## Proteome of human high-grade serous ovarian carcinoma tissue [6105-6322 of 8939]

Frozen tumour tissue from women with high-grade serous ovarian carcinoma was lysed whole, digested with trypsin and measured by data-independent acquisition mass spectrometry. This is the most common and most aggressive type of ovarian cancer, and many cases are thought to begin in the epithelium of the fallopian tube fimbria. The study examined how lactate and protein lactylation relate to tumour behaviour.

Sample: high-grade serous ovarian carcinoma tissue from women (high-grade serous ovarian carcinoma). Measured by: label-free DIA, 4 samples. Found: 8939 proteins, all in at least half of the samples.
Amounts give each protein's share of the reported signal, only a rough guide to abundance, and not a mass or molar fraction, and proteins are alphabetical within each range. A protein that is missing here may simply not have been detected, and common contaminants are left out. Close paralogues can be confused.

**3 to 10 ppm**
Symbol	Accession
ABR	Q12979
ABT1	Q9ULW3
ACOT11	Q8WXI4
AFTPH	Q6ULP2
AHR	P35869
AKTIP	Q9H8T0
ALG12	Q9BV10
AMPD3	Q01432
APOBR	Q0VD83
ARAP3	Q8WWN8
ARHGEF16	Q5VV41
ARID3B	Q8IVW6
ARL4C	P56559
ARL6IP6	Q8N6S5
AS3MT	Q9HBK9
ATG2B	Q96BY7
AVEN	Q9NQS1
B3GNT2	Q9NY97
BCL9	O00512
BEND3	Q5T5X7
BLTP3A	Q6BDS2
BOD1	Q96IK1
BRAT1	Q6PJG6
BSCL2	Q96G97
BTN2A1	Q7KYR7
BTN3A1	O00481
C4orf33	Q8N1A6
CAPN7	Q9Y6W3
CCDC117	Q8IWD4
CDC42BPG	Q6DT37
CDC42EP2	O14613
CDH11	P55287
CDS1	Q92903
CEP41	Q9BYV8
CES2	O00748
CHGA	P10645
CIC	Q96RK0
CLDN4	O14493
CLN3	Q13286
COLEC12	Q5KU26
CRTAC1	Q9NQ79
CWC22	Q9HCG8
CYP4X1	Q8N118
DCAF13	Q9NV06
DDHD2	O94830
DGAT1	O75907
DHX33	Q9H6R0
DHX57	Q6P158
DMAC2	Q9NW81
DMGDH	Q9UI17
DNAH5	Q8TE73
DOCK10	Q96BY6
EAPP	Q56P03
EDEM3	Q9BZQ6
EEF2K	O00418
EIF4ENIF1	Q9NRA8
ELP5	Q8TE02
EPHB3	P54753
EPHB4	P54760
ERF	P50548
FAAH	O00519
FAT1	Q14517
FHIP1A	Q05DH4
FUNDC1	Q8IVP5
FZD7	O75084
GABPB1	Q06547
GLB1L2	Q8IW92
GMEB1	Q9Y692
GNE	Q9Y223
GNG11	P61952
GPR108	Q9NPR9
GSKIP	Q9P0R6
GTPBP3	Q969Y2
GUCY1A1	Q02108
HABP4	Q5JVS0
HCK	P08631
HEMK2	Q9Y5N5
HLA-DOA	P06340
IGF1R	P08069
IGF2	P01344
IGHV2-26	A0A0B4J1V2
IL17RE	Q8NFR9
INO80E	Q8NBZ0
KBTBD4	Q9NVX7
KIAA0040	Q15053
KIF2C	Q99661
KYAT1	Q16773
LAMC2	Q13753
LAPTM4B	Q86VI4
LBH	Q53QV2
LDAH	Q9H6V9
LRCH3	Q96II8
LRRC41	Q15345
MAF1	Q9H063
MAK16	Q9BXY0
MAMDC2	Q7Z304
MAPRE3	Q9UPY8
MDC1	Q14676
MECOM	Q03112
MED27	Q6P2C8
MED28	Q9H204
MED9	Q9NWA0
METTL15	A6NJ78
METTL9	Q9H1A3
MFAP4	P55083
MGA	Q8IWI9
MLLT1	Q03111
MORC2	Q9Y6X9
MPV17L2	Q567V2
MSI1	O43347
MTMR3	Q13615
MTMR9	Q96QG7
MTRFR	Q9H3J6
NADK	O95544
NBEAL2	Q6ZNJ1
NCOA3	Q9Y6Q9
NDOR1	Q9UHB4
NDUFAF7	Q7L592
NECTIN4	Q96NY8
NF1	P21359
NGDN	Q8NEJ9
NHEJ1	Q9H9Q4
NLE1	Q9NVX2
NOTCH3	Q9UM47
NR3C1	P04150
OFD1	O75665
OSBPL10	Q9BXB5
PANK2	Q9BZ23
PCGF2	P35227
PDE6C	P51160
PEG10	Q86TG7
PHF1	O43189
PHKA1	P46020
PHLDA3	Q9Y5J5
PI4KB	Q9UBF8
PLA2G4A	P47712
PLPP2	O43688
PLXND1	Q9Y4D7
PNPLA4	P41247
PODN	Q7Z5L7
POGK	Q9P215
POLR2M	P0CAP2
POLR3C	Q9BUI4
POLR3E	Q9NVU0
PRIM2	P49643
PRKAG2	Q9UGJ0
PROC	P04070
PRPF40B	Q6NWY9
PRXL2B	Q8TBF2
PTGDS	P41222
PVALB	P20472
PYGM	P11217
RAB27B	O00194
RABGEF1	Q9UJ41
RAD1	O60671
RALGAPA1	Q6GYQ0
RASAL1	O95294
RBM15B	Q8NDT2
RBMS2	Q15434
REEP6	Q96HR9
REPIN1	Q9BWE0
RMND1	Q9NWS8
RNF5	Q99942
ROR2	Q01974
RSRC1	Q96IZ7
RUFY2	Q8WXA3
RUFY3	Q7L099
SALL2	Q9Y467
SAMD1	Q6SPF0
SDC2	P34741
SEMA4C	Q9C0C4
SETDB1	Q15047
SETMAR	Q53H47
SLC35B1	P78383
SLIT3	O75094
SMG9	Q9H0W8
SMTN	P53814
SPECC1L	Q69YQ0
STS	P08842
STX2	P32856
SYNM	O15061
TACC1	O75410
TAF10	Q12962
TAF5	Q15542
TCEAL1	Q15170
TENM4	Q6N022
TGFBR3	Q03167
THEM4	Q5T1C6
THSD7A	Q9UPZ6
TLE3	Q04726
TMEM185B	Q9H7F4
TMEM238	C9JI98
TPRG1L	Q5T0D9
TPX2	Q9ULW0
TRAPPC2/TRAPPC2B	P0DI81
TRIM2	Q9C040
TSEN54	Q7Z6J9
TTC39C	Q8N584
TTPAL	Q9BTX7
UBASH3B	Q8TF42
UGGT2	Q9NYU1
UGT2B17	O75795
UVRAG	Q9P2Y5
VAMP5	O95183
VMA22	Q96NT0
VPS41	P49754
VPS72	Q15906
VRK2	Q86Y07
VTCN1	Q7Z7D3
WDR75	Q8IWA0
YTHDF1	Q9BYJ9
ZFAND5	O76080
ZNF22	P17026
ZNF24	P17028
ZNF511	Q8NB15
ZNF512B	Q96KM6
ZNF609	O15014
ZNF618	Q5T7W0